**At2g23110 (At2g23110), Arabidopsis thaliana [AT2G23110]**

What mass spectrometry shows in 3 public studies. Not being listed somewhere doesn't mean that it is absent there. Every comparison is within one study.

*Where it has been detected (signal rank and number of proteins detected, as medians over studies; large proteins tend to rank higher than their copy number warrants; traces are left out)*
- dry seed  #460 of 2800 (1 study)
- seed  #4800 of 7800 (1 study)

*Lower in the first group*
- 24 h white light vs 0 h (etiolated) [whole seedlings of Arabidopsis thaliana Col-0 grown 3 days in the dark]: 2.6x (n=3)
- 48 h white light vs 0 h (etiolated) [whole seedlings of Arabidopsis thaliana Col-0 grown 3 days in the dark]: 4.4x (n=3)
- 72 h white light vs 0 h (etiolated) [whole seedlings of Arabidopsis thaliana Col-0 grown 3 days in the dark]: 6.7x (n=3)
- 96 h white light vs 0 h (etiolated) [whole seedlings of Arabidopsis thaliana Col-0 grown 3 days in the dark]: 8.1x (n=3)